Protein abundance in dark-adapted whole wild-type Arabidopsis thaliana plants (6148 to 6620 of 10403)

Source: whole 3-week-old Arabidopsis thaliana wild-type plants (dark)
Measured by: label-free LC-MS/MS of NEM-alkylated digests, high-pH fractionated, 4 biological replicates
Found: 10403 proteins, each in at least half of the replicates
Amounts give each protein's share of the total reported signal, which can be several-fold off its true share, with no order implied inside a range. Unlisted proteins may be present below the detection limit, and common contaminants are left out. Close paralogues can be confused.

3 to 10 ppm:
symbol	description
A70	Pathogen-associated molecular patterns-induced protein A70
AAO	L-ascorbate oxidase
AATP2	ADP,ATP carrier protein 2, chloroplastic
ABCC10	ABC transporter C family member 10
ABCI10	ABC transporter I family member 10
ABF1	Abscisic acid responsive element-binding factor 1
ABIL1	Protein ABIL1
ACC2	Acetyl-CoA carboxylase 2
ACHT4	Atypical CYS HIS rich thioredoxin 4
ADT6	Arogenate dehydratase/prephenate dehydratase 6, chloroplastic
AGO2	Protein argonaute 2
AHL11	AT-hook motif nuclear-localized protein 11
AHL4	AT-hook motif nuclear-localized protein 4
AK1	Aspartokinase 1, chloroplastic
AK2	Aspartokinase 2, chloroplastic
AL7	PHD finger protein ALFIN-LIKE 7
AOX1B	Ubiquinol oxidase 1b, mitochondrial
AP17	AP-2 complex subunit sigma
APL2	Glucose-1-phosphate adenylyltransferase large subunit 2, chloroplastic
ARP5	Actin-related protein 5
ARPC1A	Actin-related protein 2/3 complex subunit 1A
ARR4	Response regulator 4
ASA2	Anthranilate synthase alpha subunit 2, chloroplastic
ASF1A	Probable histone chaperone ASF1A
ASP4	Aspartate aminotransferase
At1g01390	Glycosyltransferase
At1g01450	Protein kinase superfamily protein
At1g02470	Polyketide cyclase/dehydrase and lipid transport superfamily protein
At1g03040	Basic helix-loop-helix (BHLH) DNA-binding superfamily protein
AT1G04290	F19P19.27 protein
At1g04590	PPR containing-like protein
At1g04680	Probable pectate lyase 1
At1g04930	Hydroxyproline-rich glycoprotein family protein
At1g07480	Transcription factor IIA, alpha/beta subunit
At1g07650	Leucine-rich repeat transmembrane protein kinase
At1g09900	Pentatricopeptide repeat-containing protein At1g09900
At1g10140	At1g10140
At1g11090	Alpha/beta-Hydrolases superfamily protein
At1g11990	O-fucosyltransferase family protein
At1g16480	Tetratricopeptide repeat (TPR)-like superfamily protein
At1g19110	Inter-alpha-trypsin inhibitor heavy chain-like protein
At1g19990	Nucleolin
AT1G20370	F14O10.3 protein
At1g20530	F5M15.15
At1g21900	Transmembrane emp24 domain-containing protein p24delta5
At1g22660	Polynucleotide adenylyltransferase family protein
At1g26520	At1g26520
At1g26660	Prefoldin chaperone subunit family protein
At1g27300	F17L21.9
At1g27880	DEAD/DEAH box RNA helicase family protein
At1g28350	Tyrosine--tRNA ligase 2, cytoplasmic
At1g28610	GDSL esterase/lipase At1g28610
At1g29320	Transducin/WD40 repeat-like superfamily protein
At1g33612	Receptor like protein
At1g45150	Alpha-1,6-mannosyl-glycoprotein 2-beta-N-acetylglucosaminyltransferase
At1g47900	Filament-like protein (DUF869)
At1g48510	SURF1-like protein
At1g49170	At1g49170
At1g49730	Protein kinase superfamily protein
At1g50140	P-loop containing nucleoside triphosphate hydrolases superfamily protein
At1g50180	Putative disease resistance protein At1g50180
At1g50450	At1g50450/F11F12_20
AT1G53050	F8L10.9 protein
At1g53770	O-fucosyltransferase family protein
AT1G56420	Antigenic heat-stable protein
At1g59710	Actin cross-linking protein (DUF569)
AT1G64320	Myosin heavy chain-like protein
At1g64490	At1g64490
At1g68650	GDT1-like protein 5
At1g71180	Probable 3-hydroxyisobutyrate dehydrogenase-like 3, mitochondrial
AT1G71840	Transducin family protein / WD-40 repeat family protein
At1g75560	DNA-binding protein
At1g76050	RNA pseudouridine synthase 2, chloroplastic
At1g76980	Patatin-like phospholipase domain protein
At1g77670	At1g77670
At1g78070	At1g78070/F28K19_28
At1g80980	At1g80980
At2g01220	Nucleotidylyl transferase superfamily protein
At2g02400	NAD(P)-binding Rossmann-fold superfamily protein
At2g03430	Ankyrin repeat family protein
At2g15300	Leucine-rich repeat protein kinase family protein
At2g15320	Leucine-rich repeat (LRR) family protein
At2g16940	Splicing factor, CC1-like protein
At2g18245	Alpha/beta-Hydrolases superfamily protein
At2g20020	CRS2-associated factor 1, chloroplastic
At2g21480	Probable receptor-like protein kinase At2g21480
At2g24580	Probable sarcosine oxidase
At2g26230	Uricase
At2g27710	60S acidic ribosomal protein family
At2g28450	Zinc finger CCCH domain-containing protein 24
At2g29930	F-box/RNI-like superfamily protein
At2g31240	Putative kinesin light chain
At2g33585	Subtilisin-like protease
AT2G34750	RNA polymerase I specific transcription initiation factor RRN3 protein
At2g36290	Alpha/beta-Hydrolases superfamily protein
At2g39360	Probable receptor-like protein kinase At2g39360
At2g39750	Probable methyltransferase PMT11
At2g43240	Phosphoribosylformylglycinamidine synthase
At2g46900	Expressed protein
At2g48060	Piezo-type mechanosensitive ion channel component
At3g01380	GPI ethanolamine phosphate transferase 1
At3g02910	Putative gamma-glutamylcyclotransferase At3g02910
At3g04480	Diphthine--ammonia ligase
AT3G05600	Alpha/beta-Hydrolases superfamily protein
At3g06210	ARM repeat superfamily protein
At3g07195	RPM1-interacting protein 4 (RIN4) family protein
At3g09310	UPF0161 protein At3g09310
AT3G12860	NOP56-like pre RNA processing ribonucleoprotein
At3g13510	AT3g13510/MRP15_15
At3g13990	Dentin sialophosphoprotein, putative (DUF1296)
AT3G15080	RNA exonuclease 4
At3g15260	Probable protein phosphatase 2C 39
At3g17900	AT3g17900/MEB5_12
AT3G21140	Pyridoxamine 5'-phosphate oxidase family protein
At3g24530	AAA-type ATPase family protein / ankyrin repeat family protein
At3g25580	Thioredoxin superfamily protein
At3g26460	Major latex protein-like
At3g26960	Pollen Ole e 1 allergen and extensin family protein
At3g27700	Zinc finger CCCH domain-containing protein 41
At3g27950	GDSL esterase/lipase At3g27950
At3g44120	F-box/kelch-repeat protein At3g44120
At3g48410	Alpha/beta-Hydrolases superfamily protein
At3g49730	Pentatricopeptide repeat-containing protein At3g49730
At3g52570	AT3g52570/F22O6_50
At3g53220	Thioredoxin-like 3-3
AT3G55140	Pectate lyase
At3g58960	Putative F-box protein At3g58960
At3g61420	BSD domain (BTF2-like transcription factors, Synapse-associated proteins and DOS2-like proteins)
At3g61490	Pectin lyase-like superfamily protein
AT3G61690	Nucleotidyltransferase
At4g01870	TolB protein-like protein
AT4G02120	CTP synthase
At4g02820	Pentatricopeptide repeat-containing protein At4g02820, mitochondrial
At4g08960	Serine/threonine-protein phosphatase 2A activator
At4g09580	Uncharacterized membrane protein At4g09580
At4g10060	Non-lysosomal glucosylceramidase
At4g13220	At4g13220
At4g13550	Putative triglyceride lipase
At4g16695	Transmembrane protein
At4g18400	At4g18400
At4g19190	Uncharacterized zinc finger CCHC domain-containing protein At4g19190
At4g19900	Alpha 1,4-glycosyltransferase family protein
At4g22320	Golgin family A protein
At4g23330	BORCS6 domain-containing protein
At4g24730	Manganese-dependent ADP-ribose/CDP-alcohol diphosphatase
At4g25870	At4g25870
At4g27900	CCT motif family protein
At4g29960	Transmembrane protein
At4g38090	AT4G38090 protein
At4g38760	Nucleoporin (DUF3414)
AT5G06660	Calcium load-activated calcium channel
At5g07820	Plant calmodulin-binding protein-like protein
At5g09390	CD2-binding protein-like protein
At5g11340	Acyl-CoA N-acyltransferases (NAT) superfamily protein
At5g15810	tRNA (guanine(26)-N(2))-dimethyltransferase 1
At5g17010	D-xylose-proton symporter-like 2
At5g19030	RNA-binding (RRM/RBD/RNP motifs) family protein
At5g20220	Zinc knuckle (CCHC-type) family protein
At5g20600	AT5g20600/F7C8_190
At5g25490/T14C9_30	Ran BP2/NZF zinc finger-like superfamily protein
At5g27220	Frigida-like protein
At5g27830	Folate receptor family protein
At5g32450	Putative RRM-containing protein
At5g42320	Zn-dependent exopeptidases superfamily protein
At5g44450	Alpha N-terminal protein methyltransferase 1
At5g44590	S-adenosyl-L-methionine-dependent methyltransferases superfamily protein
AT5G49100	Vitellogenin-like protein
AT5G52420	Transmembrane protein
At5g55720	Putative pectate lyase 21
At5g59670	Receptor-like protein kinase At5g59670
At5g62860/MQB2_160	Uncharacterized protein At5g62860/MQB2_160
At5g62930	GDSL esterase/lipase At5g62930
At5g63440	UPF0235 protein At5g63440
At5g65520	Tetratricopeptide repeat (TPR)-like superfamily protein
At5g66590	CAP (Cysteine-rich secretory proteins, Antigen 5, and Pathogenesis-related 1 protein) superfamily protein
ATG101	Autophagy-related protein 101
ATG8G	Autophagy-related protein 8g
ATI1	ATG8-interacting protein 1
ATINFC-1	Translation initiation factor 3 (IF-3) family protein
ATJ10	Chaperone protein dnaJ 10
ATOBGM	Probable GTP-binding protein OBGM, mitochondrial
ATP6-1	ATP synthase subunit a-1
ATR	non-specific serine/threonine protein kinase
ATR1	NADPH--cytochrome P450 reductase 1
B'BETA	Serine/threonine protein phosphatase 2A 57 kDa regulatory subunit B' beta isoform
BCA2	Beta carbonic anhydrase 2, chloroplastic
BCAT6	Branched-chain-amino-acid aminotransferase
BLOS1	Biogenesis of lysosome-related organelles complex 1 subunit 1
BPG2	GTP-binding protein BRASSINAZOLE INSENSITIVE PALE GREEN 2, chloroplastic
BSH	Chromatin structure-remodeling complex protein BSH
BSK3	Serine/threonine-protein kinase BSK3
BSL3	Serine/threonine-protein phosphatase
CAD5	Cinnamyl alcohol dehydrogenase 5
CAM1	Calmodulin-1
CAR8	Protein C2-DOMAIN ABA-RELATED 8
CBP60B	Calmodulin-binding protein 60 B
CBSCBS2	SNF1-related protein kinase regulatory subunit gamma-1-like
CBSDUF1	DUF21 domain-containing protein At4g14240
CBSX6	CBS domain-containing protein CBSX6
CDA6	Cytidine deaminase 6
CEP3	KDEL-tailed cysteine endopeptidase CEP3
CER26	Protein ECERIFERUM 26
CHR17	ISWI chromatin-remodeling complex ATPase CHR17
CHR24	Protein CHROMATIN REMODELING 24
CHY1	3-hydroxyisobutyryl-CoA hydrolase 1
CID10	Polyadenylate-binding protein-interacting protein 10
CID9	Polyadenylate-binding protein-interacting protein 9
CIPK8	non-specific serine/threonine protein kinase
CIPK9	CBL-interacting serine/threonine-protein kinase 9
CLC-G	Putative chloride channel-like protein CLC-g
CM2	Chorismate mutase 2
CNX2	GTP 3',8-cyclase, mitochondrial
COG1	Conserved oligomeric Golgi complex subunit 1
COQ6	Ubiquinone biosynthesis monooxygenase COQ6, mitochondrial
CPA	F-actin-capping protein subunit alpha
CPK11	Calcium-dependent protein kinase 11
CPK4	Calcium-dependent protein kinase 4
CPK6	Calcium-dependent protein kinase 6
CPN60A2	Chaperonin 60 subunit alpha 2, chloroplastic
CRK17	Cysteine-rich receptor-like protein kinase 17
CRK40	Cysteine-rich receptor-like protein kinase 40
CRN	Inactive leucine-rich repeat receptor-like protein kinase CORYNE
CRSP	CO(2)-response secreted protease
CSN6A	COP9 signalosome complex subunit 6a
CYP51G1	Sterol 14-demethylase
CYP71B5	Cytochrome P450 71B5
CYP71B6	Cytochrome P450 71B6
CYP71B7	Cytochrome P450 71B7
CYP79B2	Cytochrome P450, family 79, subfamily B, polypeptide 2
CYP96A12	AT4g39510/F23K16_140
DAPB2	4-hydroxy-tetrahydrodipicolinate reductase 2, chloroplastic
DHDPS1	4-hydroxy-tetrahydrodipicolinate synthase 1, chloroplastic
DHDPS2	4-hydroxy-tetrahydrodipicolinate synthase 2, chloroplastic
DIN10	galactinol--sucrose galactosyltransferase
DIR5	Dirigent protein 5
DL3365C	At4g14650
DL4195C	2-oxoglutarate (2OG) and Fe(II)-dependent oxygenase superfamily protein
dl4380w	At4g16710
DNK	At1g72040
DYW7	Pentatricopeptide repeat-containing protein At1g19720
E2FF	E2F transcription factor-like E2FF
EB1A	Microtubule-associated protein RP/EB family member 1A
ECH2	Enoyl-CoA hydratase 2, peroxisomal
EFL2	Protein ELF4-LIKE 2
EIF3B-2	Eukaryotic translation initiation factor 3 subunit B
EMB1873	Porphyromonas-type peptidyl-arginine deiminase family protein
EMB2738	GTPase Der
EMB2765	P-loop containing nucleoside triphosphate hydrolases superfamily protein
EMB3120	Uncharacterized protein At3g14900
EMB3135	Harpin-induced protein
ENGB-3	AT5G58370 protein
ENODL15	Early nodulin-like protein 15
ERF1-1	Eukaryotic peptide chain release factor subunit 1-1
ERF1-3	Eukaryotic peptide chain release factor subunit 1-3
ETG1	Mini-chromosome maintenance complex-binding protein
EXO70F1	Exocyst subunit Exo70 family protein
EXPA6	Expansin-A6
F13I12.50	beta-glucosidase
F14P13.19	AT3g10210/F14P13_19
F17A17.1	Putative ribulose-1,5-bisphosphate carboxylase/oxygenase small subunit N-methyltransferase I
F17A17.13	DGCR14-like protein
F17A17.6	thiohydroximate-O-sulfate sulfate/sulfur-lyase (nitrile-forming)
F20M13.250	AT4g38690/F20M13_250
F26G5_140	At3g44190
F26K24.24	F26K24.24 protein
F28O9.190	AT3G57340 protein
F2A19.140	AT3g61540/F2A19_140
F3C22_60	At3g52660
F9D24.20	Uncharacterized protein F9D24.20
FAP3	Fatty-acid-binding protein 3, chloroplastic
FBN3B	Plastid-lipid associated protein PAP / fibrillin family protein
FDM4	Factor of DNA methylation 4
FIB2	rRNA 2'-O-methyltransferase fibrillarin 2
FKBP65	Peptidyl-prolyl cis-trans isomerase FKBP65
FLA16	Fasciclin-like arabinogalactan protein 16
FLOT1	Flotillin-like protein 1
FLXL2	Protein FLX-like 2
FMOGS-OX1	Flavin-containing monooxygenase FMO GS-OX1
FPGS1	Folylpolyglutamate synthase
FPGS3	Folylpolyglutamate synthase
FRL5	FRIGIDA-like protein 5
FTIP4	FT-interacting protein 4
FTSHI5	Probable inactive ATP-dependent zinc metalloprotease FTSHI 5, chloroplastic
FYPP3	Phytochrome-associated serine/threonine-protein phosphatase 3
G6PD2	Glucose-6-phosphate 1-dehydrogenase 2, chloroplastic
GAMMA-ADAPTIN	AP-1 complex subunit gamma
GAUT10	Probable galacturonosyltransferase 10
GC4	Golgin candidate 4
GCP1	Probable tRNA N6-adenosine threonylcarbamoyltransferase, mitochondrial
GLU2	Ferredoxin-dependent glutamate synthase 2, chloroplastic
GNAT5	GCN5-related N-acetyltransferase 5, chloroplastic
GRF11	14-3-3-like protein GF14 omicron
GRP3S	Glycine-rich protein 3 short isoform
GSL03	1,3-beta-glucan synthase
GSTU26	Glutathione S-transferase U26
GUX3	Putative UDP-glucuronate:xylan alpha-glucuronosyltransferase 3
HAG1	Histone acetyltransferase GCN5
HCF107	High chlorophyll fluorescent 107
HDA5	Histone deacetylase 5
HDA6	Histone deacetylase 6
HEB1	ARM repeat superfamily protein
HGO	Homogentisate 1,2-dioxygenase
HSR4	Protein HYPER-SENSITIVITY-RELATED 4
HUB2	E3 ubiquitin protein ligase
HVA22I	HVA22-like protein i
HXK3	Hexokinase-3
ILR1	IAA-amino acid hydrolase ILR1
IPT9	Isopentenyltransferase 9
IREH1	Probable serine/threonine protein kinase IREH1
IRX9H	Probable beta-1,4-xylosyltransferase IRX9H
ISE2	DExH-box ATP-dependent RNA helicase DExH15 chloroplastic
ISE3	At2g25570
JASSY	OBP32pep, putative (DUF220)
KIN7D	Kinesin-like protein KIN-7D, mitochondrial
KIN7H	Kinesin-like protein KIN-7H
KIWI	SsDNA-binding transcriptional regulator
KTI12	Protein KTI12 homolog
LECRK15	Probable L-type lectin-domain containing receptor kinase I.5
LECRKS1	L-type lectin-domain containing receptor kinase S.1
LNK3	Protein LNK3
LPEAT1	Phospholipid/glycerol acyltransferase family protein
LSM3B	Sm-like protein LSM3B
LTO1	NAD(P)H dehydrogenase (Quinone)s
MAC12.6	Protein TSSC4
MAP1A	Methionine aminopeptidase 1A
MAP70.3	Microtubule-associated protein 70-3
MBG8.14	Inositol-1,4,5-trisphosphate 5-phosphatase
MCK7.28	E3 ubiquitin-protein ligase listerin
MCL19.25	RNA-binding KH domain-containing protein
MED6	Mediator of RNA polymerase II transcription subunit 6
MED9	Mediator of RNA polymerase II transcription subunit 9
MEE21	PIN domain-like family protein
MFDX2	Adrenodoxin-like protein 2, mitochondrial
MHM17.12	DEAD-box ATP-dependent RNA helicase
MJJ3.11	At5g05710
MKK1	Mitogen-activated protein kinase kinase 1
MLH3	MUTL protein homolog 3
MOC1	Holliday junction resolvase MOC1, chloroplastic
MOP9.8	Dipeptidyl peptidase IV-like protein
MORC5	Protein MICRORCHIDIA 5
MQM1.5	At5g23680
MRB17.4	AT5g54540/MRB17_4
MSH12.19	Uncharacterized protein At5g13720
MTB	N6-adenosine-methyltransferase non-catalytic subunit MTB
MTERF5	Transcription termination factor MTERF5, chloroplastic
MWD9.19	FANTASTIC four-like protein (DUF3049)
MXI22.13	At5g50410
MYH9.9	Splicing factor, CC1-like protein
MYOB7	Myosin-binding protein 7
MZA15.26	At5g46840
NADP-ME4	NADP-dependent malic enzyme 4, chloroplastic
NAP1	Protein NAP1
NDC1	Alternative NAD(P)H-ubiquinone oxidoreductase C1, chloroplastic/mitochondrial
NHL2	NDR1/HIN1-like protein 2
NLP1	Nitrilase-like protein 1
NOL	Chlorophyll(ide) b reductase NOL, chloroplastic
NRPB8B	DNA-directed RNA polymerases II, IV and V subunit 8B
NTMC2T6.1	C2 domain-containing protein At1g53590
NUDT11	Nudix hydrolase 11
NUDT19	Nudix hydrolase 19, chloroplastic
NUDT25	Nudix hydrolase 25
NUP155	Nuclear pore complex protein NUP155
NUP93B	Nuclear pore complex protein NUP93B
ORP3B	Oxysterol-binding protein-related protein 3B
OSB2	Protein OSB2, chloroplastic
PABN2	Polyadenylate-binding protein 2
PABN3	Polyadenylate-binding protein 3
PAE6	Pectin acetylesterase
PAH2	phosphatidate phosphatase
PAT1H1	Protein PAT1 homolog 1
PAT24	Protein S-acyltransferase 24
PDS5D	Tudor/PWWP/MBT superfamily protein
PECT1	Ethanolamine-phosphate cytidylyltransferase
PETJ	Cytochrome c6, chloroplastic
PEX11A	Peroxisomal membrane protein 11A
PGRL1B	PGR5-like protein 1B, chloroplastic
PHL7	Myb family transcription factor PHL7
PHOX3	Octicosapeptide/Phox/Bem1p (PB1) domain-containing protein / tetratricopeptide repeat (TPR)-containing protein
PIN3	Auxin efflux carrier component 3
PIN4	Auxin efflux carrier component
PLDDELTA	Phospholipase D delta
PLDGAMMA2	Phospholipase D gamma 2
PMEI11	Pectinesterase inhibitor 11
PMR5	Protein PMR5
PMRT15	Protein arginine N-methyltransferase 1.5
POB1	BTB/POZ domain-containing protein POB1
POLD4	At1g09815
PPA5	Soluble inorganic pyrophosphatase 5
PPAN	PETER PAN-like protein
PQL3	PsbQ-like protein 3, chloroplastic
PREP2	Presequence protease 2, chloroplastic/mitochondrial
PRMT10	Protein arginine N-methyltransferase PRMT10
PRT6	E3 ubiquitin-protein ligase PRT6
PUX10	Plant UBX domain-containing protein 10
RABA1G	Ras-related protein RABA1g
RABA5C	Ras-related protein RABA5c
RABA5D	Ras-related protein RABA5d
RAF20	RAF-like serine/threonine-protein kinase 20
RAPTOR1	Regulatory-associated protein of TOR 1
RER1A	Protein RER1A
RER1B	Protein RER1B
RF45	Probable disease resistance protein RF45
RGLG4	E3 ubiquitin-protein ligase RGLG4
RH30	DEAD-box ATP-dependent RNA helicase 30
RH35	DEAD-box ATP-dependent RNA helicase 35
RH42	DEAD-box ATP-dependent RNA helicase 42
RH51	DEAD-box ATP-dependent RNA helicase 51
RICE2	Protein RISC-INTERACTING CLEARING 3'-5' EXORIBONUCLEASE 2
RLP49	Receptor-like protein 49
RNR2A	Ribonucleoside-diphosphate reductase small chain A
RPA2A	Replication protein A 32 kDa subunit A
RPL10B	Large ribosomal subunit protein uL16y
RPP13L4	Disease resistance RPP13-like protein 4
RPT2A	26S proteasome regulatory subunit 4 homolog A
RPT6A	26S proteasome regulatory subunit 8 homolog A
RPT6B	26S proteasome regulatory subunit 8 homolog B
RRP46	Exosome complex exonuclease RRP46 homolog
RUS1	Protein root UVB sensitive 1, chloroplastic
RVE4	Protein REVEILLE 4
RVE8	Protein REVEILLE 8
SAC3A	SAC3 family protein A
SAE2	SUMO-activating enzyme subunit 2
SAL3	Probable 3'(2'),5'-bisphosphate nucleotidase 3
SAP2	Zinc finger A20 and AN1 domain-containing stress-associated protein 2
SCAB1	Stomatal closure-related actin-binding protein 1
SCAMP4	Secretory carrier-associated membrane protein 4
SCAR2	Protein SCAR2
SCD1	DENN domain and WD repeat-containing protein SCD1
SCPL45	Serine carboxypeptidase-like 45
SDHAF2	AT5G51040 protein
SEC24A	Protein transport protein SEC24 A
SFH3	SEC14-like 3
SMEK1	At3g06670/T8E24.10
SMXL2	Protein SMAX1-LIKE 2
SNL2	SIN3-like 2
SPDS3	Spermidine synthase 3
SPY	protein O-GlcNAc transferase
SS4	Probable starch synthase 4, chloroplastic/amyloplastic
SSL9	Protein STRICTOSIDINE SYNTHASE-LIKE 9
SUA	SUPPRESSOR OF ABI3-5
SYN4	Sister chromatid cohesion 1 protein 4
T11I11.190	Major facilitator superfamily protein
T1E3_70	Aspartyl aminopeptidase
T32N4.14	AT4g05070 protein
T4C21_90	At3g60680
T6H22.18	At1g56020
T8P19.230	HXXXD-type acyl-transferase family protein
TAF10	Transcription initiation factor TFIID subunit 10
TAT	Tyrosine aminotransferase
TBL13	Protein trichome birefringence-like 13
TBL18	Protein trichome birefringence-like 18
TBL38	Protein trichome birefringence-like 38
TGH	G patch domain-containing protein TGH
TON2	Probable serine/threonine-protein phosphatase 2A regulatory subunit B'' subunit TON2
TOP1A	DNA topoisomerase 1 alpha
TPS30	Terpenoid synthase superfamily protein
TPS7	Probable alpha,alpha-trehalose-phosphate synthase [UDP-forming] 7
TRAF1B	TNF receptor-associated factor homolog 1b
TRZ2	tRNase Z TRZ2, chloroplastic
TUBB1	Tubulin beta-1 chain
UBP10	Ubiquitin carboxyl-terminal hydrolase 10
UCR1-1	Cytochrome b-c1 complex subunit Rieske-1, mitochondrial
UGT78D4	UDP-glycosyltransferase 78D4
URT1	UTP:RNA uridylyltransferase 1
VHA-d1	V-type proton ATPase subunit d1
VLN3	Villin-3
VPS11	Vacuolar protein-sorting-associated protein 11 homolog
WOX13	WUSCHEL-related homeobox 13
WRKY18	WRKY transcription factor 18
XLG1	Extra-large guanine nucleotide-binding protein 1
XRN3	5'-3' exoribonuclease 3
XYN5	Endo-1,4-beta-xylanase 5
YAO	U3 snoRNP-associated protein-like YAO